**Mus musculus Lrp8 (Low-density lipoprotein receptor-related protein 8)**

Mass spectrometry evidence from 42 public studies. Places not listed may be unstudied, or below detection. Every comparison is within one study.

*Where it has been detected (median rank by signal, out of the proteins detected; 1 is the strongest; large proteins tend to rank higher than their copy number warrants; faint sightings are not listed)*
  MIN6 cells: no. 1100 of 8300 (1 study)
  cerebrospinal fluid: no. 1000 of 1900 (3 studies, 900 to 1300)
  cerebral microvessels: no. 1400 of 2300 (1 study)
  brain endothelial cells: no. 2200 of 5500 (1 study)
  primary neurons: no. 3300 of 9200 (1 study)
  embryonic cerebral cortex: no. 2800 of 6200 (2 studies, 2400 to 3100)
  NIH-3T3 cells: no. 2900 of 6200 (2 studies, 1400 to 4300)
  cortical neurons: no. 3400 of 7700 (2 studies, 3200 to 3600)
  ML-1 cells: no. 3600 of 7100 (1 study)
  neocortex: no. 3400 of 5100 (1 study)
  cortex: no. 3900 of 6700 (1 study)
  hippocampus: no. 3900 of 6700 (2 studies, 3800 to 4000)
  pancreatic cancer cells: no. 4200 of 7100 (1 study)
  hippocampal neurons: no. 4600 of 7300 (2 studies, 3800 to 5500)
  T cells: no. 4800 of 7400 (1 study)
  embryonic fibroblasts: no. 4700 of 7100 (2 studies, 4300 to 5100)
  cerebral cortex: no. 5300 of 8600 (1 study)
  testis: no. 5400 of 8400 (3 studies, 4400 to 6200)

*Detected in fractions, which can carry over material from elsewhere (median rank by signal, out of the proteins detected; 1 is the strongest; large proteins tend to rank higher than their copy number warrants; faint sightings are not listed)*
  M1 myeloid leukemia cells, cell surface: no. 270 of 990 (1 study)
  8661 pancreatic cancer cells, culture medium: no. 600 of 2600 (1 study)
  bone marrow, membranes: no. 1400 of 8500 (1 study)
  mesothelial cells, membranes: no. 1500 of 6000 (1 study)

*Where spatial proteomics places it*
  plasma membrane: cortical neurons

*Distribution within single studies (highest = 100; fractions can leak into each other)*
  olfactory bulb 100, septum 85, hippocampus 66, cerebellum 62, down to tectum 39
  fractions of 4T1 cells: motile vesicles 100, 2800 g pellet 37, blebbisomes 35, large extracellular vesicles 15, down to small extracellular vesicles 8

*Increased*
  CD3/CD28 activation for 24 h vs non-stimulated, empty vector [primary CD4+ T cells from mice transduced with an empty vector]: quantified only in Control 24 h (n=4)
  CD3/CD28 activation for 48 h vs non-stimulated, empty vector [primary CD4+ T cells from mice transduced with an empty vector]: quantified only in Control 48 h (n=4)
  CYLD-deficient vs wild-type, day 3 of reprogramming [mouse embryonic fibroblasts and early iPSC colonies during reprogramming with Yamanaka factors]: 1.6x (n=3)
  CYLD-deficient vs wild-type, day 4 of reprogramming [mouse embryonic fibroblasts and early iPSC colonies during reprogramming with Yamanaka factors]: 1.9x (n=3)
  day 3 vs day 0 of reprogramming, CYLD-deficient [mouse embryonic fibroblasts and early iPSC colonies during reprogramming with Yamanaka factors]: 1.8x (n=3)
  E15.5 vs E14 [neocortex lysate of CD-1 mice]: 2.3x (n=3)

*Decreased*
  trametinib plus nintedanib (3 days) vs untreated [secreted proteins in concentrated culture supernatant of mouse 9091 pancreatic cancer cells]: quantified only in 9091 control (n=3)
  trametinib plus nintedanib (7 days) vs untreated [secreted proteins in concentrated culture supernatant of mouse 9091 pancreatic cancer cells]: quantified only in 9091 control (n=3)
  Compound 27 Elovl1 inhibitor (7 days) vs vehicle [membrane fraction of bone marrow cells from INR leukemic mice co-cultured with bone marrow endothelial cells]: 1.8x (n=3)
  4 weeks vs 1 week of age [brain of C57BL/6J mice]: 2.1x (n=9)
  D-alpha-hydroxybutyrate vs control [activated CD8+ T cells isolated from spleen and lymph nodes of mice]: 12x (n=3)
  Ctu1 knockout vs control, both with 50 nM rapamycin [mouse EPP2 pancreatic cancer cells with doxycycline-induced Cas9]: 1.7x (n=5)
  Elp3 knockout vs control, both with 50 nM rapamycin [mouse EPP2 pancreatic cancer cells with doxycycline-induced Cas9]: 1.6x (n=5)
  50 nM rapamycin (40 h) vs DMSO in Ctu1 knockout cells [mouse EPP2 pancreatic cancer cells with doxycycline-induced Cas9]: 1.6x (n=5)
  50 nM rapamycin (40 h) vs DMSO in Elp3 knockout cells [mouse EPP2 pancreatic cancer cells with doxycycline-induced Cas9]: 1.8x (n=5)
  Ndufs4 knockout vs non-targeting control [allograft tumors of mouse melanoma cells grown in C57BL/6 mice]: 1.4x (n=4)
  BB94 vs DMSO [conditioned medium of cultured pancreatic cancer cells derived from KPCP mouse tumors]: 2x (n=3)

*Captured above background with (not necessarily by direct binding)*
  light irradiation (100 mA) vs no light [biotin-labeled proteins enriched from mouse cerebellum after in vivo photo-proximity labeling with GRID2 nanobody Nb381-DBF and labeling reagent 3 (Hyd-PEG4-dBt)]: quantified only in light 100 mA (n=2)
  anti-IgLON5 antibody-induced IgLON5 cluster proximity labeling vs control IgG labeling [primary hippocampal neurons from wild-type neonatal mice cultured to DIV12, biotinylated by antibody-guided proximity labeling]: quantified only in anti-IgLON5 (n=4)

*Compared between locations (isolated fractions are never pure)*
  MoVes vs small EVs [extracellular vesicles from mouse 4T1 breast cancer cells]: 14x higher (n=3)
  MoVes vs large EVs [extracellular vesicles from mouse 4T1 breast cancer cells]: 5.9x higher (n=3)
  brain capillary fraction vs whole brain lysate [Mus musculus]: 3x higher (n=4)
  isolated brain endothelial cells vs full brain tissue [Mus musculus]: 1.8x higher (n=4)